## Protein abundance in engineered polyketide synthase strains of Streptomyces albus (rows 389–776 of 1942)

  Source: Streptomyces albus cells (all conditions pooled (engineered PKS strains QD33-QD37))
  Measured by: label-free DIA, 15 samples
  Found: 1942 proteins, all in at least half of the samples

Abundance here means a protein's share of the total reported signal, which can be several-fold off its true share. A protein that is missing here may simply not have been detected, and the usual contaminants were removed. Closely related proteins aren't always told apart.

  SSHG_04084 (DNA helicase)	0.053%
  SSHG_02968 (Single-stranded DNA-binding protein)	0.053%
  xseA (Exodeoxyribonuclease 7 large subunit)	0.053%
  SSHG_03848 (ABC transporter ATP-binding subunit)	0.053%
  SSHG_03120 (Tellurium resistance protein)	0.053%
  rplY (50S ribosomal protein L25)	0.053%
  SSHG_04383 (Arginine/ornithine transport ATP-binding protein)	0.052%
  SSHG_04650 (ATP/GTP-binding protein)	0.052%
  SSHG_01208 (Ubiquinol-cytochrome c reductase iron-sulfur 'Rieske' subunit)	0.052%
  SSHG_01974 (Uncharacterized protein)	0.052%
  SSHG_05344	0.052%
  SSHG_01275 (6-oxohexanoate dehydrogenase)	0.052%
  SSHG_04489 (Thiolase FadA)	0.052%
  SSHG_04749 (4-aminobutyrate aminotransferase)	0.052%
  SSHG_01833 (Secreted protein)	0.052%
  SSHG_03408 (Lysine N6-hydroxylase/L-ornithine N5-oxygenase)	0.052%
  nuoD (NADH-quinone oxidoreductase subunit D)	0.052%
  C0Q91_20895 (ATP-grasp domain-containing protein)	0.051%
  SSHG_04034 (Two-component system response regulator)	0.051%
  SSHG_04974 (Uncharacterized protein)	0.051%
  SSHG_02285 (Fumarylacetoacetase)	0.051%
  SSHG_05831 (Electron transfer flavoprotein, beta subunit)	0.051%
  SSHG_05692 (Branched-chain amino acid ABC transporter substrate-binding protein)	0.051%
  SSHG_02505 (2-amino-4-hydroxy-6-hydroxymethyldihydropteridine diphosphokinase)	0.05%
  SSHG_03541 (Uncharacterized protein)	0.05%
  SSHG_02704 (DinB family protein)	0.05%
  SSHG_04298 (NDP-hexose 4-ketoreductase)	0.05%
  leuB (3-isopropylmalate dehydrogenase)	0.05%
  SSHG_00917 (Sporulation-control protein)	0.05%
  SSHG_02486 (Alpha/beta hydrolase MppK)	0.05%
  SSHG_04349 (Carbon starvation protein CstA)	0.05%
  SSHG_00666 (Glycerophosphoryl diester phosphodiesterase)	0.05%
  SSHG_02208 (Uncharacterized protein)	0.049%
  SSHG_05352 (dTDP-4-keto-6-deoxy-L-hexose 2,3-reductase)	0.049%
  purS (Phosphoribosylformylglycinamidine synthase subunit PurS)	0.049%
  SSHG_00090 (Polyketide synthase)	0.048%
  SSHG_04868 (Vitamin B12-dependent ribonucleotide reductase)	0.048%
  SSHG_03658 (Iron repressor)	0.048%
  SSHG_01757 (AraC-family transcriptional regulator)	0.048%
  SSHG_03521 (Putave phosphosugar isomerase)	0.048%
  SSHG_04062 (PknB-group protein kinase)	0.048%
  psd (Phosphatidylserine decarboxylase proenzyme)	0.048%
  SSHG_02877 (Branched-chain alpha-keto acid dehydrogenase E1-alpha subunit)	0.048%
  SSHG_02988 (Bifunctional deaminase-reductase domain-containing protein)	0.048%
  purL (Phosphoribosylformylglycinamidine synthase subunit PurL)	0.048%
  SSHG_04753 (Aldehyde dehydrogenase)	0.047%
  SSHG_00398 (Adenylosuccinate lyase)	0.047%
  SSHG_03697 (Aceytltransferase)	0.047%
  priA (Phosphoribosyl isomerase A)	0.047%
  SSHG_04288 (Uncharacterized protein)	0.047%
  SSHG_04443 (Homoserine dehydrogenase)	0.047%
  SSHG_00405 (Alkaline phosphatase)	0.046%
  SSHG_05054 (Alkaline phosphatase)	0.046%
  SSHG_00022 (Polyketide synthase)	0.046%, found in 13 of 15
  SSHG_01272 (Methylmalonyl-CoA small subunit)	0.046%
  SSHG_04022 (Cation diffusion facilitator family transporter)	0.046%
  der	0.046%
  SSHG_00727 (Phenylacetaldehyde dehydrogenase)	0.046%
  SSHG_00922 (ABC transporter ATP-binding subunit)	0.046%
  SSHG_02372 (Phosphoglycerate mutase)	0.045%
  SSHG_00234 (Sfp-type phosphopantetheinyl transferase)	0.045%
  SSHG_03991 (von Willebrand factor)	0.045%
  SSHG_02308 (Integral membrane protein)	0.045%
  SSHG_00455 (3-oxoacyl-ACP reductase)	0.045%
  murF (UDP-N-acetylmuramoyl-tripeptide--D-alanyl-D-alanine ligase)	0.045%
  kynU (Kynureninase)	0.045%
  SSHG_02108 (Oxidoreductase)	0.045%
  SSHG_03362 (Two-component system response regulator)	0.045%
  SSHG_02491 (Non-ribosomal peptide synthetase)	0.045%
  SSHG_01003 (Iron-regulated ABC-type transporter)	0.045%
  SSHG_02258 (2-oxoglutarate ferredoxin oxidoreductase subunit beta)	0.045%
  fabH (3-oxoacyl-[acyl-carrier-protein] synthase 3)	0.045%
  SSHG_00925 (Two-component system response regulator)	0.045%
  SSHG_01498 (Pentachlorophenol monooxygenase)	0.044%
  SSHG_03540 (FG-GAP repeat domain-containing protein)	0.044%
  SSHG_02031 (Ornithine aminotransferase)	0.044%
  SSHG_02483 (Bacterial Pleckstrin homology domain-containing protein)	0.044%
  SSHG_00630 (Uncharacterized protein)	0.044%
  SSHG_04780 (ABC transporter ATP-binding protein)	0.044%
  thyX (Flavin-dependent thymidylate synthase)	0.044%
  SSHG_02726 (Predicted protein)	0.044%
  ureA (Urease subunit gamma)	0.043%
  SSHG_02950 (Thioredoxin reductase)	0.043%
  SSHG_05731 (Uncharacterized protein)	0.043%
  SSHG_04362 (Anti-sigma factor)	0.043%
  SSHG_01180 (Esterase/lipase)	0.043%
  SSHG_00796 (Uncharacterized protein)	0.043%
  SSHG_01927 (Aldehyde dehydrogenase)	0.043%
  SSHG_01372 (Integral membrane protein)	0.043%
  ureB (Urease subunit beta)	0.043%
  trpE (Anthranilate synthase component 1)	0.043%
  atpC (ATP synthase epsilon chain)	0.043%
  SSHG_01214 (Cytochrome c oxidase subunit 1)	0.043%
  SSHG_03974 (Dipeptidase)	0.043%
  SSHG_01492 (Phosphoribosylglycinamide synthetase)	0.042%
  SSHG_00744 (Cytochrome P450)	0.042%
  sepF (Cell division protein SepF)	0.042%
  infC (Translation initiation factor IF-3)	0.042%
  rbpA (RNA polymerase-binding protein RbpA)	0.042%
  lysS (Lysine--tRNA ligase)	0.042%
  SSHG_00233 (Uncharacterized protein)	0.042%
  SSHG_02792 (Uncharacterized protein)	0.042%
  SSHG_01937 (Two-component system response regulator)	0.042%
  SSHG_05281 (Acyl-CoA synthetase)	0.042%
  SSHG_00766 (Proteasome component)	0.042%
  SSHG_05435 (Hydrolase)	0.041%
  asd (Aspartate-semialdehyde dehydrogenase)	0.041%
  SSHG_01843 (MinD protein)	0.041%
  SSHG_01822 (ATP-binding protein)	0.041%
  SSHG_01605 (Folylpolyglutamate synthase)	0.041%
  SSHG_05313 (TetR-family transcriptional regulator)	0.041%
  prfB (Peptide chain release factor 2)	0.041%
  SSHG_01356 (Uncharacterized protein)	0.041%
  SSHG_03602 (Uncharacterized protein)	0.041%
  glgE (Alpha-1,4-glucan:maltose-1-phosphate maltosyltransferase)	0.041%
  rplU (50S ribosomal protein L21)	0.041%
  SSHG_04361 (RNA polymerase sigma factor)	0.041%
  SSHG_03052 (Uncharacterized protein)	0.041%
  SSHG_04144 (Uncharacterized protein)	0.041%
  SSHG_04579 (Oligopeptide/dipeptide ABC transporter)	0.041%
  SSHG_00478 (Glutamate--cysteine ligase)	0.041%
  ahpD (Alkyl hydroperoxide reductase AhpD)	0.041%
  SSHG_02073 (SWIM zinc finger family protein)	0.04%
  hisS (Histidine--tRNA ligase)	0.04%
  SSHG_01799 (Fructose-1,6-bisphosphatase)	0.04%
  SSHG_00500 (Phosphoenolpyruvate-protein phosphotransferase)	0.04%
  SSHG_00003 (Predicted protein)	0.04%
  purM (Phosphoribosylformylglycinamidine cyclo-ligase)	0.04%
  SSHG_02904 (Magnesium or manganese-dependent protein phosphatase)	0.04%
  SSHG_02448 (Two-component system response regulator)	0.04%
  SSHG_04871 (Uncharacterized protein)	0.04%
  SSHG_04624 (Branched-chain amino acid aminotransferase)	0.04%
  purA (Adenylosuccinate synthetase)	0.04%
  pyrR (Bifunctional protein PyrR)	0.04%
  rpmC (50S ribosomal protein L29)	0.039%
  SSHG_02593 (Hydrolase)	0.039%
  SSHG_01884 (Regulatory protein)	0.039%
  SSHG_01537 (6-phospho-beta-glucosidase)	0.039%
  upp (Uracil phosphoribosyltransferase)	0.039%
  tmk (Thymidylate kinase)	0.039%
  rpmB (50S ribosomal protein L28)	0.039%
  SSHG_02510 (Uncharacterized protein)	0.039%
  SSHG_01438 (Oxidoreductase)	0.039%
  SSHG_04384 (Permease)	0.039%
  hutU (Urocanate hydratase)	0.039%
  SSHG_00619 (Secreted protein)	0.038%
  PKS_TR6	0.038%, found in 11 of 15
  SSHG_02884 (Quinone oxidoreductase)	0.038%
  SSHG_03850 (Secreted protein)	0.038%
  gcvT (Aminomethyltransferase)	0.038%
  SSHG_00758 (Peptidyl-prolyl cis-trans isomerase)	0.038%
  SSHG_05300 (Fructokinase)	0.038%
  SSHG_03106 (Valine dehydrogenase)	0.038%
  SSHG_05508 (ATP/GTP-binding protein)	0.038%
  SSHG_01385 (Antibiotic biosynthesis monooxygenase)	0.038%
  SSHG_03805 (UTP--glucose-1-phosphate uridylyltransferase)	0.038%
  SSHG_03580 (Cytochrome P450)	0.038%
  clpX (ATP-dependent Clp protease ATP-binding subunit ClpX)	0.037%
  ileS (Isoleucine--tRNA ligase)	0.037%
  SSHG_01625 (Uncharacterized protein)	0.037%
  SSHG_02902 (Forkhead-associated protein)	0.037%
  SSHG_01000 (Cysteine desulfurase)	0.037%
  SSHG_05709 (Lysozyme)	0.037%
  SSHG_01501 (Tryptophan 2,3-dioxygenase)	0.037%
  SSHG_05060 (O-acetylhomoserine/O-acetylserine sulfhydrylase)	0.037%
  nadK (NAD kinase)	0.037%
  SSHG_04975 (S-adenosyl methyltransferase)	0.037%
  SSHG_03946 (Acetyl-CoA acetyltransferase)	0.037%
  SSHG_04322 (NAD-dependent epimerase/dehydratase)	0.037%
  SSHG_01026 (Nucleotide-binding protein SSHG_01026)	0.037%
  SSHG_05100 (Monooxygenase)	0.037%
  SSHG_05158 (Fatty acid oxidation complex alpha-subunit)	0.037%
  SSHG_00502 (Acetyl-CoA synthetase)	0.037%
  SSHG_04542 (Uncharacterized protein)	0.037%
  SSHG_03600 (Uncharacterized protein)	0.037%
  SSHG_01911 (Propionyl-CoA carboxylase, beta subunit)	0.037%
  SSHG_03969 (Two-component system response regulator)	0.036%
  purD (Phosphoribosylamine--glycine ligase)	0.036%
  SSHG_02381 (Dehydrogenase)	0.036%
  SSHG_04389 (PadR family transcriptional regulator)	0.036%
  SSHG_03594 (Cold shock protein)	0.036%
  rpmD (50S ribosomal protein L30)	0.036%
  SSHG_03654 (Citrate synthase 2)	0.036%
  SSHG_05466 (Citrate lyase subunit beta)	0.036%
  C0Q91_30645 (2-polyprenyl-6-methoxyphenol hydroxylase)	0.036%
  SSHG_05885 (Phosphocarrier protein HPr)	0.036%
  SSHG_04609 (Acetolactate synthase)	0.036%
  SSHG_04656 (Uncharacterized protein)	0.035%
  ung (Uracil-DNA glycosylase)	0.035%
  obg	0.035%
  SSHG_04697 (Ammonium transporter)	0.035%
  SSHG_05320 (Dehydrogenase E1 component)	0.035%
  SSHG_03905 (Amidohydrolase)	0.035%
  SSHG_04899 (DNA topoisomerase (ATP-hydrolyzing))	0.035%
  SSHG_01125 (DSBA oxidoreductase)	0.035%
  SSHG_05888 (DeoR-family transcriptional regulator)	0.035%
  SSHG_02833 (Predicted protein)	0.035%
  SSHG_03803 (Penicillin acylase)	0.035%
  SSHG_01684 (Uncharacterized protein)	0.035%
  SSHG_02880 (PknB-group protein kinase)	0.035%
  SSHG_04536 (Glycogen phosphorylase)	0.035%
  SSHG_05804 (Secreted protein)	0.035%
  SSHG_01186 (Cyclase/dehydrase)	0.035%
  SSHG_01950 (RNA polymerase factor sigma-70)	0.035%
  SSHG_00365 (Phosphoglucomutase)	0.035%
  SSHG_02862 (Uncharacterized protein)	0.035%
  SSHG_05088 (Pyruvate dehydrogenase E1 component)	0.034%
  SSHG_01841 (Secretory protein)	0.034%
  SSHG_03405 (Uncharacterized protein)	0.034%
  prs (Ribose-phosphate pyrophosphokinase)	0.034%
  SSHG_05280 (Acetyl-coenzyme A synthetase)	0.034%
  SSHG_00726 (Short chain dehydrogenase)	0.034%
  SSHG_01072 (Two-component system response regulator)	0.034%
  SSHG_03818 (Hydrolase)	0.034%
  SSHG_05340 (UBA/THIF-type NAD/FAD binding protein)	0.034%
  SSHG_00750 (Helicase)	0.034%
  SSHG_03952 (Uncharacterized protein)	0.034%
  mshC (L-cysteine:1D-myo-inositol 2-amino-2-deoxy-alpha-D-glucopyranoside ligase)	0.034%
  SSHG_04808 (Two-component system response regulator)	0.034%
  SSHG_00782 (Uncharacterized protein)	0.034%
  SSHG_00329 (Two-component sensor protein)	0.034%
  SSHG_03613 (Factor C protein)	0.034%
  SSHG_00709 (Uncharacterized protein)	0.034%
  SSHG_02599 (Uncharacterized protein)	0.034%
  SSHG_04063 (PknB-group protein kinase)	0.034%
  SSHG_05168 (Uncharacterized protein)	0.033%
  SSHG_05187 (Predicted protein)	0.033%
  SSHG_04367 (Predicted protein)	0.033%
  SSHG_05738 (Acyl-CoA thioesterase)	0.033%
  SSHG_05415 (Abortive infection phage resistance protein abiU)	0.033%
  SSHG_03229 (Anti-sigma factor)	0.033%
  SSHG_05206 (ABC-type sulfate transporter periplasmic binding protein)	0.033%
  trpB (Tryptophan synthase beta chain)	0.033%
  SSHG_02501 (ABC transporter ATP-binding protein)	0.033%
  SSHG_05436 (Dihydropyrimidinase)	0.033%
  C0Q91_03375 (Polyketide cyclase)	0.033%
  SSHG_00302 (Regulatory protein)	0.033%
  SSHG_02071 (Uncharacterized protein)	0.033%
  SSHG_01837 (Two-component system response regulator)	0.033%
  SSHG_04392 (Uncharacterized protein)	0.032%
  pdxS (Pyridoxal 5'-phosphate synthase subunit PdxS)	0.032%
  serS (Serine--tRNA ligase)	0.032%
  SSHG_02881 (Bacterial proteasome activator)	0.032%
  hisD (Histidinol dehydrogenase)	0.032%
  SSHG_02157 (Helix-turn-helix domain-containing protein)	0.032%
  SSHG_02461 (Nicotinate-nucleotide pyrophosphorylase)	0.032%
  SSHG_01607 (Uncharacterized protein)	0.032%
  ppk (Polyphosphate kinase)	0.032%
  SSHG_01493 (NAD(P)H-dependent oxidoreductase)	0.032%
  SSHG_04174 (Uncharacterized protein)	0.032%
  SSHG_01409 (Tellurium resistance protein)	0.032%
  SSHG_04810 (DUF4115 domain-containing protein)	0.032%
  SSHG_01253 (Integral membrane protein)	0.031%
  SSHG_00921 (Membrane protein)	0.031%
  SSHG_00354 (Glutamine amidotransferase)	0.031%
  SSHG_02739 (Uncharacterized protein)	0.031%
  SSHG_05161 (Ribonuclease D)	0.031%
  SSHG_03196	0.031%
  SSHG_04180 (N-acetyl-glucosamine catabolism protein)	0.031%
  SSHG_05180 (5-amino-6-(5-phosphoribosylamino)uracil reductase)	0.031%
  cobT (Nicotinate-nucleotide--dimethylbenzimidazole phosphoribosyltransferase)	0.031%
  SSHG_02487 (Nonribosomal peptide synthetase)	0.031%
  ndk (Nucleoside diphosphate kinase)	0.031%
  SSHG_03744 (Predicted protein)	0.031%
  SSHG_00896 (Alanine dehydrogenase)	0.031%
  SSHG_00581 (Coenzyme A biosynthesis bifunctional protein CoaBC)	0.031%
  psuG (Pseudouridine-5'-phosphate glycosidase)	0.03%
  SSHG_03981 (Fatty acid acyl-CoA dehydrogenase)	0.03%
  SSHG_04236 (Peptidase)	0.03%
  dapA (4-hydroxy-tetrahydrodipicolinate synthase)	0.03%
  SSHG_00898 (ADP-ribose pyrophosphatase)	0.03%
  pyrB (Aspartate carbamoyltransferase)	0.03%
  SSHG_04314 (ABC transporter ATP-binding protein)	0.03%
  SSHG_00926 (Two-component system sensor kinase)	0.03%
  SSHG_01844 (Uncharacterized protein)	0.03%
  SSHG_02924 (DNA-binding protein)	0.03%
  mshD (Mycothiol acetyltransferase)	0.03%
  SSHG_04576 (ABC transporter permease)	0.03%
  dapB (4-hydroxy-tetrahydrodipicolinate reductase)	0.03%
  SSHG_02683 (DNA-binding protein)	0.03%
  ribH (6,7-dimethyl-8-ribityllumazine synthase)	0.03%
  SSHG_05265 (Regulatory protein)	0.03%
  SSHG_01277 (Arsenate reductase)	0.03%
  SSHG_01926 (Deoxyribose-phosphate aldolase)	0.029%
  SSHG_01183 (Glucose kinase GlkA)	0.029%
  SSHG_03806 (Molybdopterin biosynthesis protein)	0.029%
  SSHG_04402 (Two-component system response regulator)	0.029%
  hisF (Imidazole glycerol phosphate synthase subunit HisF)	0.029%
  SSHG_04395 (Uncharacterized protein)	0.029%
  SSHG_01162 (Methylenetetrahydrofolate reductase)	0.029%
  SSHG_01716 (Phosphatase)	0.029%
  SSHG_01043 (Dioxygenase)	0.029%
  SSHG_04883 (Sporulation transcription factor)	0.029%
  SSHG_02264 (Uncharacterized protein)	0.029%
  SSHG_03092 (Phosphoribosylamine--glycine ligase)	0.029%
  SSHG_00652 (Uroporphyrin-III methyltransferase)	0.029%
  SSHG_04759 (Uncharacterized protein)	0.029%
  lysA (Diaminopimelate decarboxylase)	0.029%
  SSHG_04535 (Secreted serine protease)	0.029%
  SSHG_02943 (Membrane protein oxaA)	0.029%
  SSHG_05335 (C-glycosyltransferase SaqGT5)	0.029%
  SSHG_04696	0.029%
  SSHG_01457 (Deoxyguanosinetriphosphate triphosphohydrolase-like protein)	0.029%
  SSHG_05588 (Enoyl-CoA hydratase)	0.029%
  SSHG_04750 (ATP/GTP binding protein)	0.029%
  SSHG_03587 (Periplasmic binding protein)	0.029%
  trpA (Tryptophan synthase alpha chain)	0.029%
  dapD (2,3,4,5-tetrahydropyridine-2,6-dicarboxylate N-succinyltransferase)	0.028%
  SSHG_03556 (Beta-lactamase)	0.028%
  SSHG_05826 (Oxidoreductase)	0.028%
  pyrH (Uridylate kinase)	0.028%
  SSHG_00539 (Membrane protein)	0.028%
  SSHG_05647 (Nucleotide sugar-1-phosphate transferase)	0.028%
  SSHG_04050 (UDP-glucose 4-epimerase)	0.028%
  SSHG_01198 (Transcriptional regulator)	0.028%
  SSHG_04919 (Two-component system response regulator)	0.028%
  SSHG_02615 (LacI-family regulatory protein)	0.028%
  leuD (3-isopropylmalate dehydratase small subunit)	0.028%
  SSHG_05482 (Uncharacterized protein)	0.028%
  SSHG_04387 (Dehydrogenase)	0.028%
  SSHG_05242 (Predicted protein)	0.028%
  nuoB (NADH-quinone oxidoreductase subunit B)	0.028%
  SSHG_05236 (Oxidoreductase)	0.027%
  SSHG_00956 (Oxidoreductase)	0.027%
  rsmG (Ribosomal RNA small subunit methyltransferase G)	0.027%
  SSHG_01970 (Peptidase)	0.027%
  SSHG_03016 (Luciferase)	0.027%
  SSHG_03026 (Integral membrane protein)	0.027%
  SSHG_04939 (Uncharacterized protein)	0.027%
  SSHG_01357 (NGG1-interacting factor 3)	0.027%
  SSHG_03320 (SAM-dependent methyltransferase)	0.027%
  SSHG_00863 (Secreted serine protease)	0.027%
  SSHG_01294 (Extracellular solute-binding protein)	0.027%
  pyrG (CTP synthase)	0.027%
  SSHG_04282 (PHP C-terminal domain-containing protein)	0.027%
  SSHG_05201 (Glutathione peroxidase)	0.027%
  proC (Pyrroline-5-carboxylate reductase)	0.027%
  SSHG_04935 (Potassium transporter)	0.027%
  glmS (Glutamine--fructose-6-phosphate aminotransferase [isomerizing])	0.027%
  secY (Protein translocase subunit SecY)	0.027%
  SSHG_01486 (Pyruvate, phosphate dikinase)	0.027%
  SSHG_02851 (HD domain-containing protein)	0.027%
  SSHG_00947 (Sodium:solute symporter)	0.027%
  rpsK (30S ribosomal protein S11)	0.027%
  SSHG_05321 (Dehydrogenase E1 component)	0.027%
  SSHG_03954 (Uncharacterized protein)	0.027%
  SSHG_03674 (Calcium binding protein)	0.027%
  SSHG_00353 (Ligase)	0.026%
  SSHG_04841 (Glutamate transporter permease)	0.026%
  SSHG_01973 (Transferase)	0.026%
  SSHG_04918 (Inositol-1-monophosphatase)	0.026%
  SSHG_03668 (Lipoprotein)	0.026%, found in 14 of 15
  murC (UDP-N-acetylmuramate--L-alanine ligase)	0.026%
  SSHG_01898 (Uncharacterized protein)	0.026%
  SSHG_03663 (ABC transport system ATP-binding protein)	0.026%
  SSHG_02889 (3-methyl-2-oxobutanoate dehydrogenase subunit E1-beta)	0.026%
  SSHG_05876 (Predicted protein)	0.026%
  gcvP (Glycine dehydrogenase (decarboxylating))	0.026%
  SSHG_02498 (Amino acid ABC transporter amino acid-binding protein)	0.026%
  SSHG_01626 (Aminopeptidase N)	0.026%
  SSHG_03158 (Predicted protein)	0.026%
  fumC (Fumarate hydratase class II)	0.026%
  SSHG_01897 (Cystathionine gamma-synthase)	0.026%
  SSHG_04657 (Histidine kinase)	0.026%
  SSHG_00805 (FAD-binding dehydrogenase)	0.026%
  SSHG_01398 (Uncharacterized protein)	0.026%
  SSHG_01597 (Uncharacterized protein)	0.026%
  SSHG_02949 (Thioredoxin/thioredoxin reductase hybrid protein)	0.026%
  SSHG_02255 (Two-component system response regulator)	0.025%
  SSHG_04171 (Predicted protein)	0.025%
  SSHG_00802 (Amino acid permease)	0.025%
  SSHG_01017 (Oxppcycle protein)	0.025%
  SSHG_01643 (4-alpha-glucanotransferase)	0.025%
  SSHG_01656 (Sugar-binding protein)	0.025%
  SSHG_01923 (Phosphomannomutase)	0.025%
  SSHG_02910 (Para-aminobenzoate synthase component II)	0.025%
  SSHG_05317 (Uncharacterized protein)	0.025%
  SSHG_05420 (Exonuclease)	0.025%
  SSHG_02131	0.025%
  SSHG_05324	0.025%
  tyrS (Tyrosine--tRNA ligase)	0.025%
  SSHG_05483 (Aminopeptidase)	0.025%
  SSHG_03066 (tRNA adenosine deaminase-associated protein)	0.025%
  SSHG_01829 (Oxidoreductase)	0.025%
  SSHG_00663 (Acetyltransferase)	0.025%
  SSHG_05293 (Hydroxydechloroatrazine ethylaminohydrolase)	0.025%
  SSHG_00367 (SAM-dependent methyltransferase)	0.025%
  SSHG_05676 (Transketolase B subunit)	0.024%